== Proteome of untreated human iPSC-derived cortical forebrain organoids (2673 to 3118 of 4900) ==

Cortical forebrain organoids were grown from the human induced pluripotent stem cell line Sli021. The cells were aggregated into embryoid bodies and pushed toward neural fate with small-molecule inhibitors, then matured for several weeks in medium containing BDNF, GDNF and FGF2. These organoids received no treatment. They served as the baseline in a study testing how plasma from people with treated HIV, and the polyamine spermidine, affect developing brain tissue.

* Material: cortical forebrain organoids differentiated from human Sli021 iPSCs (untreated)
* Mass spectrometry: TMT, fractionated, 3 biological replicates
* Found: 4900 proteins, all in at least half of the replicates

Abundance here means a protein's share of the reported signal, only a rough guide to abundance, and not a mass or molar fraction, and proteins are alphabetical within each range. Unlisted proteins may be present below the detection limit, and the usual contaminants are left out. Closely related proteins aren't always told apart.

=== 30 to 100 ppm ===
* ABCB7
* ABRAXAS2
* ACAD8
* ACBD6
* ACOT8
* ACSBG1
* ACSF3
* ACSL1
* ACSS1
* ADAM9
* ADAP1
* ADI1
* AGAP3
* AGPAT3
* AKT1S1
* AKT3
* ALYREF
* AP1S2
* AP2S1
* AP3B1
* APOOL
* ARFGAP1
* ARFGEF3
* ARG2
* ARHGAP12
* ARHGEF6
* ARPP19
* ATG9A
* ATP2C1
* ATP8A2
* ATRN
* AUP1
* B3GAT3
* BCCIP
* BCKDK
* BCS1L
* BPNT2
* BRCC3
* BRD2
* BRIX1
* BRSK2
* C12orf57
* C1QC
* C2orf49
* CAMK1D
* CAMK2A
* CAMK2B
* CAMK4
* CAP2
* CD2BP2
* CD81
* CD9
* CDC37L1
* CDH13
* CEP41
* CERS1
* CHMP3
* CHMP7
* CHPF
* CLCN7
* CLNS1A
* CLPB
* CLPX
* CNOT9
* CNPY4
* CNRIP1
* COA3
* COG3
* COG8
* COMMD5
* COX7A2
* CPB2
* CRELD1
* CROT
* CSTF1
* CTDP1
* CTSA
* CYB5B
* CYBC1
* CZIB
* DCC
* DCTN5
* DDI2
* DENND10P1
* DHRS4
* DHX29
* DHX36
* DMAC2L
* DMD
* DNAJC9
* DPCD
* DYNC1I1
* DYNLL2
* EEF1E1
* EGFR
* EGLN1
* EIF3G
* EIF6
* ELAVL2
* EMC8
* ENY2
* EPHB3
* ERGIC2
* EVI5L
* EXOSC10
* FAM136A
* FAM177A1
* FAM50A
* FBXL18
* FBXO22
* FECH
* FIP1L1
* FLAD1
* FLYWCH2
* FNDC3A
* FNTA
* FTH1
* FUCA1
* FUNDC2
* GABARAP
* GABARAPL1
* GABBR1
* GABRB3
* GAN
* GCDH
* GEMIN4
* GET4
* GFRA1
* GMDS
* GNB4
* GNE
* GNPDA2
* GOLGA7
* GPAA1
* GPAT4
* GPC3
* GRIA1
* GRIP1
* GRPEL1
* GSTZ1
* GTF3C1
* GTF3C4
* GTF3C5
* GTPBP4
* HBS1L
* HDAC1
* HDHD3
* HECTD3
* HEPACAM
* HERC4
* HGH1
* HINT3
* HOMER1
* HPCAL4
* HS2ST1
* HTT
* IGBP1
* INPP5F
* IPO4
* ISOC2
* ITGB8
* JMJD6
* JUP
* KATNAL1
* KAZN
* KRR1
* KYAT1
* LAMP2
* LAMTOR4
* LEMD3
* LIPG
* LMAN2L
* LMF2
* LRCH2
* LRRC4B
* LSM2
* LSM8
* MADD
* MAGI1
* MANBA
* MAPK14
* MAPK9
* MCMBP
* MED20
* MEX3A
* MGST3
* MIA2
* MMAB
* MMS19
* MOB4
* MORC2
* MORF4L1
* MORF4L2
* MRPL1
* MRPL17
* MRPL38
* MRPL46
* MRPL47
* MRPS25
* MRPS28
* MSI2
* MSMO1
* MTARC1
* MTHFR
* MYCBP2
* MYL6B
* NAA10
* NACAD
* NCALD
* NCBP2
* NCEH1
* NCK1
* NDUFA11
* NDUFA5
* NDUFAF2
* NDUFB1
* NDUFB3
* NDUFS4
* NDUFS5
* NF1
* NF2
* NFIA
* NFKBIE
* NFYC
* NGLY1
* NKIRAS2
* NLGN4X
* NME3
* NMNAT1
* NOL9
* NOP10
* NQO2
* NRCAM
* NRF1
* NTMT1
* NUBP1
* NUBP2
* NUDT12
* NUDT16
* NUDT16L1
* NUFIP2
* NUP188
* NUP50
* NUP58
* NUP85
* OARD1
* OPA3
* OSBPL6
* OXA1L
* PAF1
* PARS2
* PCDH9
* PCDHB2
* PCK2
* PDCD4
* PDLIM1
* PDXDC1
* PGAP1
* PGLYRP2
* PIGO
* PIK3C2A
* PIK3R4
* PIP5K1C
* PIPOX
* PKN1
* PLRG1
* PLXNA3
* PNPLA6
* POFUT2
* POLB
* POLR2C
* POLR2H
* POMGNT2
* PPFIA2
* PPIP5K2
* PPP1R10
* PPP2CA
* PPP2R2D
* PPP2R5A
* PPP2R5B
* PPP4R2
* PPP6R3
* PQBP1
* PRKCE
* PRMT2
* PROS1
* PRPF38B
* PRPF39
* PSD3
* PSME3IP1
* PSMF1
* PSMG1
* PTP4A1
* PTPRD
* PUM1
* PXN
* PYCR2
* QPCTL
* QSOX2
* RAB23
* RAB8A
* RAPGEF2
* RAPH1
* RAVER1
* RBM15
* RBM22
* RBM3
* RBM42
* RBSN
* RDH13
* RDH14
* REM2
* RENBP
* RETREG3
* RHPN2
* RING1
* RNF20
* ROBO1
* ROCK1
* RPA3
* RPL36AL
* RPL7L1
* RPRD2
* RPTOR
* SAA4
* SACS
* SAT2
* SC5D
* SCAF1
* SCAMP2
* SCN3B
* SEC14L2
* SEH1L
* SENP3
* SEPTIN6
* SERPING1
* SF3B6
* SFRP2
* SHOC2
* SLAIN2
* SLC1A3
* SLC25A25
* SLC27A1
* SLC35A4
* SLC35F6
* SLC39A10
* SLC39A6
* SLC44A2
* SMAP
* SMAP1
* SMARCA1
* SMPD4
* SMYD5
* SNRPD1
* SNX8
* SORL1
* SOX2
* SPECC1L
* SPIN1
* SPTB
* SRSF12
* SSR1
* STAG1
* STAM
* STAMBP
* STARD3NL
* STIM1
* STX4
* STX5
* SULT4A1
* SUN2
* SUOX
* SWAP70
* SYNE1
* TAF15
* TAGLN
* TAPBP
* TARS3
* TBCK
* TBK1
* TBL1XR1
* TBRG4
* TENM3
* TENM4
* TEX264
* THBS2
* THOC2
* THY1
* TIMM13
* TJP2
* TMED8
* TMEFF1
* TMEM11
* TMEM263
* TMF1
* TMUB1
* TMX2
* TMX4
* TOMM7
* TOP2A
* TP53I11
* TPBG
* TPMT
* TRAPPC11
* TRIM36
* TRIOBP
* TRRAP
* TSC2
* TSC22D1
* TSR1
* TTC5
* TTC9C
* TUSC3
* TWF2
* TXNDC9
* UBE2D2
* UBE2V1
* UBR1
* UBTD2
* UFSP2
* UQCC2
* USP22
* VAMP2
* VASP
* VCPIP1
* VEZT
* VIPAS39
* VPS50
* VTI1B
* WBP11
* WDFY3
* WDR45B
* WIPI2
* WNK1
* XRCC4
* XXYLT1
* YAP1
* YEATS4
* YIPF5
* YY1
* ZCCHC3
* ZFPL1
* ZNF22
* ZNF326
* ZSCAN18
* ZW10